== Day-8 NGN2-induced neurons versus undifferentiated human H9 embryonic stem cells: proteome comparison [1-275 of 6054] ==

H9 human embryonic stem cells were converted towards neurons by doxycycline-induced expression of NGN2, a proneural transcription factor. Cells on day 8 of conversion are compared with the undifferentiated starting population. The data come from a study of how selective autophagy of the endoplasmic reticulum shapes the proteome of newly forming neurons.

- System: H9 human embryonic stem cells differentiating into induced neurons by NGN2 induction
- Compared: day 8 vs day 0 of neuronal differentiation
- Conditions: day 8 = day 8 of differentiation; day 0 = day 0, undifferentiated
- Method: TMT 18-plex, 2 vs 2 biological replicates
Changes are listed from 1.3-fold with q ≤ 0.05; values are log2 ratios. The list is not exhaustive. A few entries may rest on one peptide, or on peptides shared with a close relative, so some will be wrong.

Of 8559 proteins compared, 3053 were higher and 3001 lower in “day 8” than in “day 0”.

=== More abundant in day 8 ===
B4GALNT1 (Beta-1,4 N-acetylgalactosaminyltransferase 1): +7.4, 2/2 agree; CAT (Catalase): +7.3, 2/2 agree; ACTL6B (Actin-like protein 6B): +6.8, 2/2 agree; NTRK1 (High affinity nerve growth factor receptor): +6.5, 2/2 agree; PDLIM3 (PDZ and LIM domain protein 3): +6.4, 2/2 agree; INA (Alpha-internexin): +6.3, 2/2 agree; SLC18A3 (Vesicular acetylcholine transporter): +6.0, 2/2 agree; POU3F2 (POU domain, class 3, transcription factor 2): +6.0, 2/2 agree; S100A1 (Protein S100-A1): +5.9, 2/2 agree; CDKN2C (Cyclin-dependent kinase 4 inhibitor C): +5.8, 2/2 agree; ARSF (Arylsulfatase F): +5.7, 2/2 agree; PALMD (Palmdelphin): +5.7, 2/2 agree; MVP (Major vault protein): +5.6, 2/2 agree; EBF1 (Transcription factor COE1): +5.5, 2/2 agree; ODC1 (Ornithine decarboxylase): +5.4, 2/2 agree; ELAVL3 (ELAV-like protein 3): +5.4, 2/2 agree; SVOP (Synaptic vesicle 2-related protein): +5.3, 2/2 agree; SLC17A7 (Vesicular glutamate transporter 1): +5.2, 2/2 agree; TGFB2 (Transforming growth factor beta-2 proprotein): +5.2, 2/2 agree; APOBEC2 (C->U-editing enzyme APOBEC-2): +5.2, 2/2 agree; EBF3 (Transcription factor COE3): +5.1, 2/2 agree; TAGLN3 (Transgelin-3): +5.1, 2/2 agree.
P2RX3 (P2X purinoceptor 3): +5.0, 2/2 agree; ZEB2 (Zinc finger E-box-binding homeobox 2): +5.0, 2/2 agree; TMEM169 (Transmembrane protein 169): +5.0, 2/2 agree; CADM3 (Cell adhesion molecule 3): +4.9, 2/2 agree; CHGB (Secretogranin-1): +4.9, 2/2 agree; PPP1R9A (Neurabin-1): +4.9, 2/2 agree; NEFL (Neurofilament light polypeptide): +4.9, 2/2 agree; SMPD3 (Sphingomyelin phosphodiesterase 3): +4.9, 2/2 agree; SYP (Synaptophysin): +4.8, 2/2 agree; HPCA (Neuron-specific calcium-binding protein hippocalcin): +4.8, 2/2 agree; EYA4 (Protein phosphatase EYA4): +4.7, 2/2 agree; BASP1 (Brain acid soluble protein 1): +4.6, 2/2 agree; DCX (Neuronal migration protein doublecortin): +4.6, 2/2 agree; TPPP3 (Tubulin polymerization-promoting protein family member 3): +4.6, 2/2 agree; NIM1K (Serine/threonine-protein kinase NIM1): +4.6, 2/2 agree; ELOVL2 (Very long chain fatty acid elongase 2): +4.6, 2/2 agree; PPP1R9B (Neurabin-2): +4.6, 2/2 agree; XKR7 (XK-related protein 7): +4.5, 2/2 agree; FSD1L (FSD1-like protein): +4.5, 2/2 agree; FMN2 (Formin-2): +4.5, 2/2 agree; CHN2 (Beta-chimaerin): +4.5, 2/2 agree; GRK5 (G protein-coupled receptor kinase 5): +4.5, 2/2 agree.
CHRNB4 (Neuronal acetylcholine receptor subunit beta-4): +4.4, 2/2 agree; CNTN4 (Contactin-4): +4.4, 2/2 agree; GGT5 (Glutathione hydrolase 5 proenzyme): +4.4, 2/2 agree; SLC8A2 (Sodium/calcium exchanger 2): +4.4, 2/2 agree; MPP3 (MAGUK p55 subfamily member 3): +4.4, 2/2 agree; ELAVL2 (ELAV-like protein 2): +4.4, 2/2 agree; DCLK2 (Serine/threonine-protein kinase DCLK2): +4.4, 2/2 agree; LAMA2 (Laminin subunit alpha-2): +4.4, 2/2 agree; CNTN3 (Contactin-3): +4.4, 2/2 agree; SVIL (Supervillin): +4.4, 2/2 agree; RIN2 (Ras and Rab interactor 2): +4.3, 2/2 agree; LCOR (Isoform of Q96JN0, Ligand-dependent corepressor): +4.3, 2/2 agree; CDKN1B (Cyclin-dependent kinase inhibitor 1B): +4.3, 2/2 agree; CADM1 (Cell adhesion molecule 1): +4.3, 2/2 agree; CNTFR (Ciliary neurotrophic factor receptor subunit alpha): +4.3, 2/2 agree; NCALD (Neurocalcin-delta): +4.3, 2/2 agree; PAX5 (Paired box protein Pax-5): +4.3, 2/2 agree; RBP1 (Retinol-binding protein 1): +4.2, 2/2 agree; PPP1R18 (Phostensin): +4.2, 2/2 agree; CNTN2 (Contactin-2): +4.2, 2/2 agree; PCBP4 (Poly(rC)-binding protein 4): +4.2, 2/2 agree; CRACD (Capping protein-inhibiting regulator of actin dynamics): +4.2, 2/2 agree.
ELAVL4 (ELAV-like protein 4): +4.2, 2/2 agree; GALNT9 (Polypeptide N-acetylgalactosaminyltransferase 9): +4.2, 2/2 agree; NEFM (Neurofilament medium polypeptide): +4.2, 2/2 agree; APBB3 (Amyloid-beta A4 precursor protein-binding family B member 3): +4.2, 2/2 agree; GREB1L (GREB1-like protein): +4.2, 2/2 agree; EYA2 (Protein phosphatase EYA2): +4.1, 2/2 agree; PRRT1 (Proline-rich transmembrane protein 1): +4.1, 2/2 agree; LRRC24 (Leucine-rich repeat-containing protein 24): +4.1, 2/2 agree; SULT4A1 (Sulfotransferase 4A1): +4.0, 2/2 agree; LOXL4 (Lysyl oxidase homolog 4): +4.0, 2/2 agree; MAN2B2 (Epididymis-specific alpha-mannosidase): +4.0, 2/2 agree; CA4 (Carbonic anhydrase 4): +4.0, 2/2 agree; LMOD1 (Leiomodin-1): +4.0, 2/2 agree; NEUROG2 (Neurogenin-2): +4.0, 2/2 agree; KALRN (Kalirin): +4.0, 2/2 agree; NR2F2 (COUP transcription factor 2): +4.0, 2/2 agree; IQSEC3 (IQ motif and SEC7 domain-containing protein 3): +4.0, 2/2 agree; THBS3 (Thrombospondin-3): +3.9, 2/2 agree; GPRIN3 (G protein-regulated inducer of neurite outgrowth 3): +3.9, 2/2 agree; PKDCC (Extracellular tyrosine-protein kinase PKDCC): +3.9, 2/2 agree; CPLX1 (Complexin-1): +3.9, 2/2 agree; MXRA7 (Matrix-remodeling-associated protein 7): +3.9, 2/2 agree.
TMEM132E (Transmembrane protein 132E): +3.9, 2/2 agree; DBN1 (Drebrin): +3.9, 2/2 agree; CDH15 (Cadherin-15): +3.9, 2/2 agree; NIPSNAP3B (Protein NipSnap homolog 3B): +3.9, 2/2 agree; BDNF (Neurotrophic factor BDNF precursor form): +3.9, 2/2 agree; SLC44A3 (Choline transporter-like protein 3): +3.9, 2/2 agree; EXD3 (Exonuclease mut-7 homolog): +3.9, 2/2 agree; KCNB2 (Potassium voltage-gated channel subfamily B member 2): +3.9, 2/2 agree; STX1A (Syntaxin-1A): +3.9, 2/2 agree; ALDH1A1 (Aldehyde dehydrogenase 1A1): +3.8, 2/2 agree; DNM1 (Dynamin-1): +3.8, 2/2 agree; KCNQ2 (Potassium voltage-gated channel subfamily KQT member 2): +3.8, 2/2 agree; FOXP2 (Forkhead box protein P2): +3.8, 2/2 agree; RGS10 (Regulator of G-protein signaling 10): +3.8, 2/2 agree; GPCPD1 (Glycerophosphocholine phosphodiesterase GPCPD1): +3.7, 2/2 agree; LAMA1 (Laminin subunit alpha-1): +3.7, 2/2 agree; RUFY3 (Protein RUFY3): +3.7, 2/2 agree; NPR2 (Atrial natriuretic peptide receptor 2): +3.7, 2/2 agree; ZBTB18 (Zinc finger and BTB domain-containing protein 18): +3.7, 2/2 agree; SHD (SH2 domain-containing adapter protein D): +3.7, 2/2 agree; LIMA1 (LIM domain and actin-binding protein 1): +3.7, 2/2 agree; CPLX2 (Complexin-2): +3.7, 2/2 agree.
CYP7B1 (Cytochrome P450 7B1): +3.7, 2/2 agree; SDK1 (Protein sidekick-1): +3.7, 2/2 agree; SCG2 (Secretogranin-2): +3.6, 2/2 agree; AMH (Muellerian-inhibiting factor): +3.6, 2/2 agree; OTC (Ornithine transcarbamylase, mitochondrial): +3.6, 2/2 agree; ZEB1 (Zinc finger E-box-binding homeobox 1): +3.6, 2/2 agree; PRTG (Protogenin): +3.6, 2/2 agree; PHYHIPL (Phytanoyl-CoA hydroxylase-interacting protein-like): +3.6, 2/2 agree; NECAB2 (N-terminal EF-hand calcium-binding protein 2): +3.6, 2/2 agree; GRIA2 (Glutamate receptor 2): +3.6, 2/2 agree; DPYSL5 (Dihydropyrimidinase-related protein 5): +3.6, 2/2 agree; AGT (Angiotensinogen): +3.6, 2/2 agree; UNC45B (Protein unc-45 homolog B): +3.6, 2/2 agree; DACH1 (Dachshund homolog 1): +3.6, 2/2 agree; SLITRK1 (SLIT and NTRK-like protein 1): +3.6, 2/2 agree; MAPT (Microtubule-associated protein tau): +3.6, 2/2 agree; NR2F1 (COUP transcription factor 1): +3.5, 2/2 agree; TENM4 (Teneurin-4): +3.5, 2/2 agree; NRP1 (Neuropilin-1): +3.5, 2/2 agree; BHMT (Betaine--homocysteine S-methyltransferase 1): +3.5, 2/2 agree; HRC (Sarcoplasmic reticulum histidine-rich calcium-binding protein): +3.5, 2/2 agree; SPTBN2 (Spectrin beta chain, non-erythrocytic 2): +3.5, 2/2 agree.
PRKG1 (cGMP-dependent protein kinase 1): +3.5, 2/2 agree; TRIM9 (E3 ubiquitin-protein ligase TRIM9): +3.5, 2/2 agree; NDRG1 (Protein NDRG1): +3.5, 2/2 agree.

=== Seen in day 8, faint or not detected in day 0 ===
ST18 (Suppression of tumorigenicity 18 protein): 2/2 replicates.

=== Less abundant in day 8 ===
L1TD1 (LINE-1 type transposase domain-containing protein 1): -9.6, 2/2 agree; FAM83G (Protein FAM83G): -7.2, 2/2 agree; RBPMS2 (RNA-binding protein with multiple splicing 2): -7.2, 2/2 agree; CDH3 (Cadherin-3): -6.7, 2/2 agree; RAB25 (Ras-related protein Rab-25): -6.7, 2/2 agree; IDO1 (Indoleamine 2,3-dioxygenase 1): -6.6, 2/2 agree; ZSCAN10 (Zinc finger and SCAN domain-containing protein 10): -6.3, 2/2 agree; KLHDC7A (Kelch domain-containing protein 7A): -6.3, 2/2 agree; CDH1 (Cadherin-1): -6.3, 2/2 agree.
RAB17 (Ras-related protein Rab-17): -6.3, 2/2 agree; CRIPTO (Protein Cripto): -6.2, 2/2 agree; GALNT3 (Polypeptide N-acetylgalactosaminyltransferase 3): -6.1, 2/2 agree; AP1M2 (AP-1 complex subunit mu-2): -6.0, 2/2 agree; DPEP1 (Dipeptidase 1): -6.0, 2/2 agree; CLDN6 (Claudin-6): -6.0, 2/2 agree; CYP2S1 (Cytochrome P450 2S1): -5.9, 2/2 agree; DNMT3B (DNA (cytosine-5)-methyltransferase 3B): -5.9, 2/2 agree; VRTN (Vertnin): -5.7, 2/2 agree.
C6orf132 (Uncharacterized protein C6orf132): -5.7, 2/2 agree; PYCARD (Apoptosis-associated speck-like protein containing a CARD): -5.5, 2/2 agree; DPPA4 (Developmental pluripotency-associated protein 4): -5.5, 2/2 agree; EPCAM (Epithelial cell adhesion molecule): -5.4, 2/2 agree; SLC38A2 (Sodium-coupled neutral amino acid symporter 2): -5.4, 2/2 agree; RARRES2 (Retinoic acid receptor responder protein 2): -5.3, 2/2 agree; FAM83F (Protein FAM83F): -5.3, 2/2 agree; OCLN (Occludin): -5.3, 2/2 agree; FGFBP3 (Fibroblast growth factor-binding protein 3): -5.2, 2/2 agree.
GAL (Galanin peptides): -5.2, 2/2 agree; SLC1A3 (Excitatory amino acid transporter 1): -5.0, 2/2 agree; PRDM14 (PR domain zinc finger protein 14): -4.9, 2/2 agree; KCTD14 (BTB/POZ domain-containing protein KCTD14): -4.9, 2/2 agree; EIF4E1B (Eukaryotic translation initiation factor 4E type 1B): -4.9, 2/2 agree; F11R (Junctional adhesion molecule A): -4.9, 2/2 agree; MMP25 (Matrix metalloproteinase-25): -4.8, 2/2 agree; CAVIN1 (Caveolae-associated protein 1): -4.8, 2/2 agree; RAB19 (Ras-related protein Rab-19): -4.8, 2/2 agree.
IGSF1 (Immunoglobulin superfamily member 1): -4.8, 2/2 agree; MAT1A (S-adenosylmethionine synthase isoform type-1): -4.7, 2/2 agree; PRSS8 (Prostasin): -4.7, 2/2 agree; EPHA1 (Ephrin type-A receptor 1): -4.7, 2/2 agree; PRR5-ARHGAP8 (PRR5-ARHGAP8 readthrough, PRR5-ARHGAP8 readthrough): -4.7, 2/2 agree; FGFR4 (Fibroblast growth factor receptor 4): -4.7, 2/2 agree; POLR3G (DNA-directed RNA polymerase III subunit RPC7): -4.6, 2/2 agree; FBLIM1 (Filamin-binding LIM protein 1): -4.6, 2/2 agree; KDR (Vascular endothelial growth factor receptor 2): -4.6, 2/2 agree.
ARHGEF16 (Rho guanine nucleotide exchange factor 16): -4.6, 2/2 agree; SLC6A6 (Sodium- and chloride-dependent taurine transporter): -4.6, 2/2 agree; ITGB5 (Integrin beta-5): -4.6, 2/2 agree; ELMO3 (Engulfment and cell motility protein 3): -4.6, 2/2 agree; ERBB3 (Receptor tyrosine-protein kinase erbB-3): -4.5, 2/2 agree; PIPOX (Peroxisomal sarcosine oxidase): -4.4, 2/2 agree; TDRP (Testis development-related protein): -4.4, 2/2 agree; APOBEC3B (DNA dC->dU-editing enzyme APOBEC-3B): -4.4, 2/2 agree; MAP7 (Ensconsin): -4.4, 2/2 agree.
SLC7A3 (Cationic amino acid transporter 3): -4.4, 2/2 agree; CAVIN3 (Caveolae-associated protein 3): -4.4, 2/2 agree; SPINT1 (Kunitz-type protease inhibitor 1): -4.4, 2/2 agree; TOR4A (Torsin-4A): -4.4, 2/2 agree; TPM1 (Tropomyosin alpha-1 chain): -4.4, 2/2 agree; FRAS1 (Extracellular matrix organizing protein FRAS1): -4.4, 2/2 agree; AK4 (Adenylate kinase 4, mitochondrial): -4.4, 2/2 agree; PPL (Periplakin): -4.3, 2/2 agree; SFRP2 (Secreted frizzled-related protein 2): -4.3, 2/2 agree.
ESRP1 (Epithelial splicing regulatory protein 1): -4.3, 2/2 agree; RASGRP2 (RAS guanyl-releasing protein 2): -4.3, 2/2 agree; GLT8D2 (Glycosyltransferase 8 domain-containing protein 2): -4.3, 2/2 agree; ARAP3 (Arf-GAP with Rho-GAP domain, ANK repeat and PH domain-containing protein 3): -4.3, 2/2 agree; MID1IP1 (Mid1-interacting protein 1): -4.2, 2/2 agree; TC2N (Tandem C2 domains nuclear protein): -4.2, 2/2 agree; DSG2 (Desmoglein-2): -4.2, 2/2 agree; SMPDL3B (Acid sphingomyelinase-like phosphodiesterase 3b): -4.2, 2/2 agree; CD74 (HLA class II histocompatibility antigen gamma chain): -4.2, 2/2 agree.
RIPOR2 (Rho family-interacting cell polarization regulator 2): -4.2, 2/2 agree; SHANK2 (SH3 and multiple ankyrin repeat domains protein 2): -4.2, 2/2 agree; RPL22L1 (Ribosomal protein eL22-like): -4.1, 2/2 agree; LCK (Tyrosine-protein kinase Lck): -4.1, 2/2 agree; SALL2 (Sal-like protein 2): -4.1, 2/2 agree; CNN1 (Calponin-1): -4.1, 2/2 agree; LIN28A (Protein lin-28 homolog A): -4.1, 2/2 agree; ITGA6 (Integrin alpha-6): -4.1, 2/2 agree; GJA1 (Gap junction alpha-1 protein): -4.0, 2/2 agree.
LEFTY2 (Left-right determination factor 2): -4.0, 2/2 agree; BAIAP2L1 (BAR/IMD domain-containing adapter protein 2-like 1): -4.0, 2/2 agree; SARG (Specifically androgen-regulated gene protein): -4.0, 2/2 agree; SNTB1 (Beta-1-syntrophin): -3.9, 2/2 agree; PLXDC2 (Plexin domain-containing protein 2): -3.9, 2/2 agree; LRRC8E (Volume-regulated anion channel subunit LRRC8E): -3.9, 2/2 agree; LRATD2 (Protein LRATD2): -3.9, 2/2 agree; GSDMD (Gasdermin-D): -3.9, 2/2 agree; ALPL (Alkaline phosphatase, tissue-nonspecific isozyme): -3.9, 2/2 agree.
IFITM3 (Interferon-induced transmembrane protein 3): -3.9, 2/2 agree; GULP1 (PTB domain-containing engulfment adapter protein 1): -3.9, 2/2 agree; PSMB8 (Proteasome subunit beta type-8): -3.8, 2/2 agree; ITPR3 (Inositol 1,4,5-trisphosphate-gated calcium channel ITPR3): -3.8, 2/2 agree; DUSP6 (Dual specificity protein phosphatase 6): -3.8, 2/2 agree; PODXL (Podocalyxin): -3.8, 2/2 agree; CYB561 (Transmembrane ascorbate-dependent reductase CYB561): -3.8, 2/2 agree; LCP1 (Plastin-2): -3.8, 2/2 agree; RND3 (Rho-related GTP-binding protein RhoE): -3.8, 2/2 agree.
SLC2A1 (Solute carrier family 2, facilitated glucose transporter member 1): -3.8, 2/2 agree; NTS (Neurotensin/neuromedin N): -3.7, 2/2 agree; TAP2 (Antigen peptide transporter 2): -3.7, 2/2 agree; FAR2 (Fatty acyl-CoA reductase 2): -3.7, 2/2 agree; CAPN6 (Calpain-6): -3.7, 2/2 agree; PTGIS (Prostacyclin synthase): -3.7, 2/2 agree; SEL1L3 (Protein sel-1 homolog 3): -3.7, 2/2 agree; SORL1 (Sortilin-related receptor): -3.7, 2/2 agree; PCDH1 (Protocadherin-1): -3.5, 2/2 agree.
PARP14 (Protein mono-ADP-ribosyltransferase PARP14): -3.5, 2/2 agree; TAGLN (Transgelin): -3.5, 2/2 agree; COL18A1 (Collagen alpha-1(XVIII) chain): -3.5, 2/2 agree; EPS8L1 (Epidermal growth factor receptor kinase substrate 8-like protein 1): -3.5, 2/2 agree; ANXA1 (Annexin A1): -3.5, 2/2 agree; ISG15 (Ubiquitin-like protein ISG15): -3.5, 2/2 agree; LLGL2 (LLGL scribble cell polarity complex component 2): -3.5, 2/2 agree; ADCY2 (Adenylate cyclase type 2): -3.4, 2/2 agree; ARHGEF39 (Rho guanine nucleotide exchange factor 39): -3.4, 2/2 agree.
PROCR (Endothelial protein C receptor): -3.4, 2/2 agree; STEAP3 (Metalloreductase STEAP3): -3.4, 2/2 agree; PACSIN1 (Protein kinase C and casein kinase substrate in neurons protein 1): -3.4, 2/2 agree; FAM83D (Protein FAM83D): -3.4, 2/2 agree; IRF6 (Interferon regulatory factor 6): -3.4, 2/2 agree; FHIP1A (FHF complex subunit HOOK-interacting protein 1A): -3.4, 2/2 agree; CCDC141 (Coiled-coil domain-containing protein 141): -3.4, 2/2 agree; EPPK1 (Epiplakin): -3.4, 2/2 agree; ANXA3 (Annexin A3): -3.4, 2/2 agree.
CD9 (CD9 antigen): -3.4, 2/2 agree; CXADR (Coxsackievirus and adenovirus receptor): -3.4, 2/2 agree; COMT (Catechol O-methyltransferase): -3.4, 2/2 agree; PDZD4 (PDZ domain-containing protein 4): -3.3, 2/2 agree; L1RE1 (LINE-1 retrotransposable element ORF1 protein): -3.3, 2/2 agree; GPATCH4 (G patch domain-containing protein 4): -3.3, 2/2 agree; TNK1 (Non-receptor tyrosine-protein kinase TNK1): -3.3, 2/2 agree; GAL3ST3 (Galactose-3-O-sulfotransferase 3): -3.3, 2/2 agree; MGST1 (Microsomal glutathione S-transferase 1): -3.3, 2/2 agree.

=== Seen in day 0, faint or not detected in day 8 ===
LARGE2 (Xylosyl- and glucuronyltransferase LARGE2): 2/2 replicates; ANOS1 (Anosmin-1): 2/2 replicates; NFE2L3 (Nuclear factor erythroid 2-related factor 3): 2/2 replicates; PLPP2 (Phospholipid phosphatase 2): 2/2 replicates.

Neuronal and synaptic proteins such as alpha-internexin, ELAVL3, TAGLN3, SVOP, secretogranin-1 and the purinergic receptor P2RX3 are many-fold higher. The pluripotency proteins L1TD1, DPPA4 and DNMT3B fall steeply. Epithelial junction proteins CDH1, occludin and EPCAM also fall steeply.